Proteus mirabilis menC (o-succinylbenzoate synthase) [B4EZ39]

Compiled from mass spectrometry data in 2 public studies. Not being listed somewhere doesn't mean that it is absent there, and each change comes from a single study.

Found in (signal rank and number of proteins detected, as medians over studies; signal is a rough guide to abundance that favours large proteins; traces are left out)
• cultured cells | no. 900 of 1700 (1 study)
• biofilm (Proteus mirabilis with Enterococcus faecalis) | no. 2700 of 5000 (1 study)
• biofilm (Proteus mirabilis with Escherichia coli) | no. 2900 of 5300 (1 study)
• biofilm (Proteus mirabilis with Escherichia coli with Enterococcus faecalis) | no. 3200 of 5700 (1 study)